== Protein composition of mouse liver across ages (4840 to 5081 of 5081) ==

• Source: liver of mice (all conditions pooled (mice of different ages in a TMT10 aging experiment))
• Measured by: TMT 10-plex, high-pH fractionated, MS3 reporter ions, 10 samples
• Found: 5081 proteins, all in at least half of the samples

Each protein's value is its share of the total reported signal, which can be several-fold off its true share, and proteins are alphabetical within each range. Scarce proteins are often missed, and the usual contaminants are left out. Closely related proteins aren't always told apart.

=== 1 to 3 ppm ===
• Abcd4, Lysosomal cobalamin transporter ABCD4
• Adar, Double-stranded RNA-specific adenosine deaminase
• Adtrp, Androgen-dependent TFPI-regulating protein
• Arhgap31, Rho GTPase-activating protein 31
• Atg2a, Autophagy-related protein 2 homolog A
• Atpsckmt, ATP synthase subunit C lysine N-methyltransferase
• Axl/Mertk, Tyrosine-protein kinase receptor UFO
• Ccdc8, Coiled-coil domain-containing protein 8 homolog
• Cd48, CD48 antigen
• Cdc26, Anaphase-promoting complex subunit CDC26
• Cdh13, Cadherin-13
• Cebpz, CCAAT/enhancer-binding protein zeta
• Clasrp, CLK4-associating serine/arginine rich protein
• Crbn, Protein cereblon
• Dennd6a, Protein DENND6A
• Dock6, Dedicator of cytokinesis protein 6
• Dock9, Dedicator of cytokinesis protein 9
• Dpf2, Zinc finger protein ubi-d4
• Edc3, Enhancer of mRNA-decapping protein 3
• Efnb1, Ephrin-B1
• Emc6, ER membrane protein complex subunit 6
• Esf1, ESF1 homolog
• F13b, Coagulation factor XIII B chain
• Gigyf1, GRB10-interacting GYF protein 1
• Gnl2, Nucleolar GTP-binding protein 2
• Gon7, EKC/KEOPS complex subunit GON7
• Gpsm3, G-protein-signaling modulator 3
• Gpx3, Glutathione peroxidase 3
• H2-Ab1, H-2 class II histocompatibility antigen, A beta chain
• Impa2, Inositol monophosphatase 2
• Kank3, KN motif and ankyrin repeat domain-containing protein 3
• Khdrbs3, KH domain-containing, RNA-binding, signal transduction-associated protein 3
• Kif5c, Kinesin heavy chain isoform 5C
• Mapkap1, Target of rapamycin complex 2 subunit MAPKAP1
• Masp1, Mannan-binding lectin serine protease 1
• Mcrip2, MAPK regulated corepressor interacting protein 2
• Mettl2, tRNA N(3)-cytidine methyltransferase METTL2
• Mtfmt, Methionyl-tRNA formyltransferase, mitochondrial
• Mtmr1, Phosphatidylinositol-3-phosphate phosphatase MTMR1
• Ncf1, Neutrophil cytosol factor 1
• Necab1, N-terminal EF-hand calcium-binding protein 1
• Nectin2, Nectin-2
• Nfx1, Transcriptional repressor NF-X1
• Notch1, Neurogenic locus notch homolog protein 1
• Nvl, Nuclear valosin-containing protein-like
• Prpf18, Pre-mRNA-splicing factor 18
• Psen2/Psen1, Presenilin-2
• Ptdss1, Phosphatidylserine synthase 1
• Ptpn2, Tyrosine-protein phosphatase non-receptor type 2
• Q9CQU1
• Rab31/Rab22a, Ras-related protein Rab-31
• Rassf8, Ras association domain-containing protein 8
• Rpf2, Ribosome production factor 2 homolog
• Rps6kc1, Ribosomal protein S6 kinase delta-1
• Rsrc2, Arginine/serine-rich coiled-coil protein 2
• Secisbp2l, Selenocysteine insertion sequence-binding protein 2-like
• Slc6a6, Sodium- and chloride-dependent taurine transporter
• Smcr8, Guanine nucleotide exchange protein SMCR8
• Sp1, Transcription factor Sp1
• Spats2, Spermatogenesis-associated serine-rich protein 2
• Ssu72, RNA polymerase II subunit A C-terminal domain phosphatase SSU72
• Stx6, Syntaxin-6
• Tinagl1, Tubulointerstitial nephritis antigen-like
• Tmem30b, Cell cycle control protein 50B
• Tubgcp2, Gamma-tubulin complex component 2
• Uri1, Unconventional prefoldin RPB5 interactor
• Vkorc1, Vitamin K epoxide reductase complex subunit 1
• Vma12, Vacuolar ATPase assembly protein VMA12
• Vps8, Vacuolar protein sorting-associated protein 8 homolog
• Znf800, Zinc finger protein 800

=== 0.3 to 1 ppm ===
• Actr5, Actin-related protein 5
• Adipoq, Adiponectin
• Ak1, Adenylate kinase isoenzyme 1
• Alkbh3, Alpha-ketoglutarate-dependent dioxygenase alkB homolog 3
• Ankmy2, Ankyrin repeat and MYND domain-containing protein 2
• Aplf, Aprataxin and PNK-like factor
• Apobr, Apolipoprotein B receptor
• Arhgap30, Rho GTPase-activating protein 30
• Arhgef6, Rho guanine nucleotide exchange factor 6
• Arid1a, AT-rich interactive domain-containing protein 1A
• Bod1l, Biorientation of chromosomes in cell division protein 1-like 1
• Brd3, Bromodomain-containing protein 3
• Camsap3, Calmodulin-regulated spectrin-associated protein 3
• Card19, Caspase recruitment domain-containing protein 19
• Ccny, Cyclin-Y
• Cd44, CD44 antigen
• Cdkal1, Threonylcarbamoyladenosine tRNA methylthiotransferase
• Cgrrf1, Cell growth regulator with RING finger domain protein 1
• Cic, Protein capicua homolog
• Cnot2, CCR4-NOT transcription complex subunit 2
• Cnot4, CCR4-NOT transcription complex subunit 4
• Cttnbp2nl, CTTNBP2 N-terminal-like protein
• Cwc22, Pre-mRNA-splicing factor CWC22 homolog
• Ddx31, ATP-dependent DNA helicase DDX31
• Dph7, Diphthine methyltransferase
• Dtna, Dystrobrevin alpha
• Ecscr, Endothelial cell-specific chemotaxis regulator
• Fau, Ubiquitin-like FUBI-ribosomal protein eS30 fusion protein
• Flt4, Vascular endothelial growth factor receptor 3
• Fmnl1, Formin-like protein 1
• Fndc3b, Fibronectin type III domain-containing protein 3B
• Focad, Focadhesin
• Gga3, ADP-ribosylation factor-binding protein GGA3
• Ggact, Gamma-glutamylaminecyclotransferase
• Ghr, Growth hormone receptor
• Gimap8, GTPase IMAP family member 8
• Golph3l, Golgi phosphoprotein 3-like
• Gpatch8, G patch domain-containing protein 8
• Gpkow, G-patch domain and KOW motifs-containing protein
• Helb, DNA helicase B
• Higd1a, HIG1 domain family member 1A, mitochondrial
• Homer3, Homer protein homolog 3
• Il18, Interleukin-18
• Inhbc, Inhibin beta C chain
• Inpp4a, Inositol polyphosphate-4-phosphatase type I A
• Iws1, Protein IWS1 homolog
• Kalrn, Kalirin
• Keap1, Kelch-like ECH-associated protein 1
• Kiaa1671, Uncharacterized protein KIAA1671
• Kif3a, Kinesin-like protein KIF3A
• Klhdc10, Kelch domain-containing protein 10
• Ltv1, Protein LTV1 homolog
• Mad1l1, Mitotic spindle assembly checkpoint protein MAD1
• Mak16, Protein MAK16 homolog
• Map1s, Microtubule-associated protein 1S
• Mical3, [F-actin]-monooxygenase MICAL3
• Mief1, Mitochondrial dynamics protein MID51
• Mindy2/Mindy1, Ubiquitin carboxyl-terminal hydrolase MINDY-2
• Mon1a, Vacuolar fusion protein MON1 homolog A
• Morc3, MORC family CW-type zinc finger protein 3
• Morf4l1, Mortality factor 4-like protein 1
• Mrpl32, Large ribosomal subunit protein bL32m
• Ms4a4d, Membrane-spanning 4-domains subfamily A member 4D
• Msrb3, Methionine-R-sulfoxide reductase B3, mitochondrial
• Mtmr6, Phosphatidylinositol-3,5-bisphosphate 3-phosphatase MTMR6
• Ncor2, Nuclear receptor corepressor 2
• Ndc1, Nucleoporin NDC1
• Ndel1, Nuclear distribution protein nudE-like 1
• Nelfcd, Negative elongation factor D
• Nfib, Nuclear factor 1 B-type
• Nsrp1, Nuclear speckle splicing regulatory protein 1
• Nthl1, Endonuclease III-like protein 1
• Nubp1, Cytosolic Fe-S cluster assembly factor NUBP1
• Nudt14, Uridine diphosphate glucose pyrophosphatase NUDT14
• Pafah1b3, Platelet-activating factor acetylhydrolase IB subunit alpha1
• Pcm1, Pericentriolar material 1 protein
• Pgcka1, PDCD10 and GCKIII kinases-associated protein 1
• Phgdh, D-3-phosphoglycerate dehydrogenase
• Pi4kb, Phosphatidylinositol 4-kinase beta
• Pigo, GPI ethanolamine phosphate transferase 3, catalytic subunit
• Pip5k1c, Phosphatidylinositol 4-phosphate 5-kinase type-1 gamma
• Pkp4, Plakophilin-4
• Plekhg3, Pleckstrin homology domain-containing family G member 3
• Plxna1, Plexin-A1
• Polr2j, DNA-directed RNA polymerase II subunit RPB11
• Ppdpf, Pancreatic progenitor cell differentiation and proliferation factor
• Pphln1, Periphilin-1
• Ppp1r8, Nuclear inhibitor of protein phosphatase 1
• Prkca, Protein kinase C alpha type
• Prrc2b, Protein PRRC2B
• Pts, 6-pyruvoyl tetrahydrobiopterin synthase
• Pyroxd1, Pyridine nucleotide-disulfide oxidoreductase domain-containing protein 1
• Q8BN57, Protein C3orf33 homolog
• Rabgef1, Rab5 GDP/GTP exchange factor
• Rabl6, Rab-like protein 6
• Raet1a, Retinoic acid early-inducible protein 1-alpha
• Rbck1, RanBP-type and C3HC4-type zinc finger-containing protein 1
• Rexo4, RNA exonuclease 4
• Ripk3, Receptor-interacting serine/threonine-protein kinase 3
• Rnf10, E3 ubiquitin-protein ligase RNF10
• Rnf25, E3 ubiquitin-protein ligase RNF25
• Rtf2, Replication termination factor 2
• Rtp3, Receptor-transporting protein 3
• Serpina7, Thyroxine-binding globulin
• Sharpin, Sharpin
• Shroom3, Protein Shroom3
• Sirpa, Tyrosine-protein phosphatase non-receptor type substrate 1
• Slc7a6os, Probable RNA polymerase II nuclear localization protein SLC7A6OS
• Smad3/Smad2, Mothers against decapentaplegic homolog 3
• Smarcal1, SWI/SNF-related matrix-associated actin-dependent regulator of chromatin subfamily A-like protein 1
• Smpd3, Sphingomyelin phosphodiesterase 3
• Snrk, SNF-related serine/threonine-protein kinase
• Snx17, Sorting nexin-17
• Soat1, Sterol O-acyltransferase 1
• Sowahc, Ankyrin repeat domain-containing protein SOWAHC
• Srek1, Splicing regulatory glutamine/lysine-rich protein 1
• Ssbp3, Single-stranded DNA-binding protein 3
• Tbc1d2b, TBC1 domain family member 2B
• Thnsl1, Threonine synthase-like 1
• Tmem87b, Transmembrane protein 87B
• Tnfaip2, Tumor necrosis factor alpha-induced protein 2
• Tp53bp1, TP53-binding protein 1
• Trim24, Transcription intermediary factor 1-alpha
• Tsc2, Tuberin
• Ttc27, Tetratricopeptide repeat protein 27
• Txndc11, Thioredoxin domain-containing protein 11
• Ube2j1, Ubiquitin-conjugating enzyme E2 J1
• Uprt, Uracil phosphoribosyltransferase homolog
• Usp40, Ubiquitin carboxyl-terminal hydrolase 40
• Utp15, U3 small nucleolar RNA-associated protein 15 homolog
• Wwc2/Wwc1, Protein WWC2
• Wwox, WW domain-containing oxidoreductase
• Wwp2, NEDD4-like E3 ubiquitin-protein ligase WWP2
• Yipf1, Protein YIPF1
• Ylpm1, YLP motif-containing protein 1
• Zdhhc5, Palmitoyltransferase ZDHHC5
• Zfyve26, Zinc finger FYVE domain-containing protein 26
• Zfyve27, Protrudin
• Zhx1, Zinc fingers and homeoboxes protein 1
• Znf787, Zinc finger protein 787
• Zyg11b, Protein zyg-11 homolog B

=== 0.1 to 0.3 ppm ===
• Abca2, ATP-binding cassette sub-family A member 2
• Ampd3, AMP deaminase 3
• Atg2b, Autophagy-related protein 2 homolog B
• C2cd5, C2 domain-containing protein 5
• Cfap20, Cilia- and flagella-associated protein 20
• Egln1, Egl nine homolog 1
• Ehbp1, EH domain-binding protein 1
• Ephb4, Ephrin type-B receptor 4
• Ferry3, FERRY endosomal RAB5 effector complex subunit 3
• Irf2bp1, Interferon regulatory factor 2-binding protein 1
• Madd, MAP kinase-activating death domain protein
• Maged1, Melanoma-associated antigen D1
• Mepce, 7SK snRNA methylphosphate capping enzyme
• Mthfsd, Methenyltetrahydrofolate synthase domain-containing protein
• Nid2, Nidogen-2
• P01819, Ig heavy chain V region MOPC 141
• Pak4, Serine/threonine-protein kinase PAK 4
• Peak1, Inactive tyrosine-protein kinase PEAK1
• Q9CWU4, UPF0690 protein C1orf52 homolog
• Rpain, RPA-interacting protein
• Rrp36, Ribosomal RNA processing protein 36 homolog
• Slc25a47, Solute carrier family 25 member 47
• Tanc1, Protein TANC1
• Xpc, DNA repair protein complementing XP-C cells homolog

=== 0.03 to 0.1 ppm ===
• Akt1s1, Proline-rich AKT1 substrate 1
• Cdkn2b, Cyclin-dependent kinase 4 inhibitor B
• Manbal, Protein MANBAL
• Q149G0, UPF0561 protein C2orf68 homolog
• Tnks2, Poly [ADP-ribose] polymerase tankyrase-2
• Tubgcp5, Gamma-tubulin complex component 5
• Xaf1, XIAP-associated factor 1